Capza1 (F-actin-capping protein subunit alpha-1), Rattus norvegicus

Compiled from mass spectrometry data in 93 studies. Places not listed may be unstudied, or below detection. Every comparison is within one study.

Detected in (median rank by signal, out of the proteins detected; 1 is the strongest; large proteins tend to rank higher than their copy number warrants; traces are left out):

  NR8383 macrophages [#140 of 1300 (1 study)]
  NR8383 cells [#300 of 3700 (2 studies, 160 to 440)]
  thymus [#310 of 3800 (1 study)]
  spleen [#310 of 2600 (1 study)]
  PC12 cells [#360 of 3600 (3 studies, 360 to 630)]
  bone marrow mesenchymal stromal cells [#560 of 7300 (1 study)]
  glomerulus [#540 of 6200 (1 study)]
  INS-1 cells [#560 of 5000 (1 study)]
  lung [#590 of 5100 (3 studies, 340 to 850)]
  atrial cardiomyocytes [#560 of 4400 (1 study)]
  astrocytes [#460 of 2200 (2 studies, 440 to 470)]
  testis [#570 of 3000 (4 studies, 330 to 970)]
  prostate [#650 of 3900 (1 study)]
  cultured neuronal cells [#940 of 6300 (1 study)]
  colon [#520 of 1800 (1 study)]
  spinal cord [#1000 of 6200 (3 studies, 940 to 2200)]
  cortical neurons [#740 of 3300 (2 studies, 660 to 820)]
  cerebral cortex [#820 of 3900 (1 study)]
  cochlea [#600 of 2000 (1 study)]
  INS-1E cells [#1100 of 6300 (2 studies, 1000 to 1100)]
  ovary [#670 of 2400 (1 study)]
  periodontal ligament [#340 of 600 (1 study)]
  INS-1 832/13 cells [#790 of 3200 (1 study)]
  heart left ventricle [#800 of 3300 (3 studies, 560 to 1100)]
  submandibular gland [#1000 of 4700 (1 study)]
  cardiomyocytes [#890 of 3500 (4 studies, 620 to 1400)]
  neurointermediate lobe of pituitary [#1300 of 7400 (2 studies, 1100 to 1500)]
  primitive heart tube [#1300 of 7100 (1 study)]
  cardiomyocyte-neuron co-culture [#780 of 2500 (1 study)]
  heart ventricle [#760 of 2100 (1 study)]
  brain [#940 of 3200 (7 studies, 530 to 1700)]
  kidney tubules [#1400 of 5900 (1 study)]
  hippocampus [#1200 of 4400 (7 studies, 890 to 2300)]
  kidney [#970 of 2900 (5 studies, 490 to 1500)]
  blood [#670 of 1400 (1 study)]
  medial amygdala [#1200 of 4500 (1 study)]
  trigeminal ganglion [#1300 of 4800 (1 study)]
  bronchoalveolar lavage fluid [#630 of 1100 (1 study)]
  heart [#1100 of 3200 (10 studies, middle half 870 to 1300)]
  liver [#1100 of 3000 (12 studies, middle half 920 to 1300)]
  nucleus accumbens [#1600 of 5900 (2 studies, 1400 to 1800)]
  cardiac fibroblasts [#1100 of 2800 (1 study)]
  heart primordium [#1700 of 7200 (1 study)]
  Sertoli cells [#1400 of 4400 (1 study)]
  neocortex [#1200 of 3300 (1 study)]
  spermatids [#1400 of 4200 (1 study)]
  lateral septum [#1300 of 3800 (1 study)]
  muscle [#870 of 1400 (1 study)]
  biotube graft [#910 of 1600 (1 study)]
  frontal cortex [#1800 of 5800 (2 studies, 1100 to 2500)]
  skeletal muscle [#1200 of 2600 (2 studies, 1100 to 1400)]
  spermatocytes [#1600 of 4300 (1 study)]
  C6 cells [#900 of 1300 (1 study)]
  visual cortex [#1100 of 1900 (1 study)]
  RCS cells [#1500 of 3400 (1 study)]
  R28 cells [#1700 of 4200 (1 study)]
  oligodendrocyte precursor cells [#1600 of 3400 (1 study)]
  spinal dorsal horn [#1200 of 1700 (1 study)]
  cerebellar white matter [#2200 of 4900 (1 study)]
  left atrium [#2500 of 5600 (1 study)]
  right atrium [#2500 of 5700 (1 study)]
  cerebellum molecular layer [#2500 of 5100 (1 study)]
  right ventricle [#2800 of 5300 (1 study)]
  medial prefrontal cortex [#2700 of 4500 (1 study)]
  left ventricle [#3100 of 5400 (1 study)]

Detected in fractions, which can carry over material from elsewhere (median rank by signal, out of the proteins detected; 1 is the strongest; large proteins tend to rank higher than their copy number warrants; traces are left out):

  spermatids, manchette [#230 of 1700 (1 study)]
  INS-1E cells, cytoplasm [#580 of 6800 (1 study)]
  NR8383 cells, culture medium [#230 of 780 (1 study)]
  PC12 cells, culture medium [#410 of 1900 (1 study)]
  INS-1E cells, nucleus [#1100 of 9300 (1 study)]
  brain, synaptic vesicles [#690 of 3200 (1 study)]
  cultured neuronal cells, culture medium [#760 of 2900 (1 study)]
  liver, microsomes [#1200 of 5400 (1 study)]
  INS-1E cells, membranes [#1700 of 9300 (1 study)]
  L6 myoblasts, membranes [#1700 of 6200 (1 study)]

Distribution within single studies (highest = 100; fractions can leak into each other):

  spleen 100, lung 49, testis 46, heart 30, down to skeletal muscle 14
  testis 100, brain 72, kidney 55, liver 44
  fractions of INS-1E cells: cytoplasm 100, nucleus 54, whole 41, membranes 19

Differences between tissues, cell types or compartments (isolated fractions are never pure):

  Rattus norvegicus | brain vs liver | 1.7x higher (n=3)
  Rattus norvegicus INS-1E cells | cytoplasm vs total lysate | 1.9x higher (n=3)
  Rattus norvegicus INS-1E cells | membrane fraction vs total lysate | 2.4x lower (n=3)
  Rattus norvegicus | tubules vs glomeruli, after ex vivo perifusion | 4x lower (n=3)
  heart tissue of rats | left atrium vs left ventricle | 1.9x higher (n=3)
  Rattus norvegicus | lung vs kidney | 1.7x higher (n=4)
  Rattus norvegicus | testis vs liver, both fresh frozen | 2.6x higher (n=4)
  Rattus norvegicus | testis vs kidney | 1.6x higher (n=4)
  Rattus norvegicus | testis vs liver | 2.3x higher (n=3)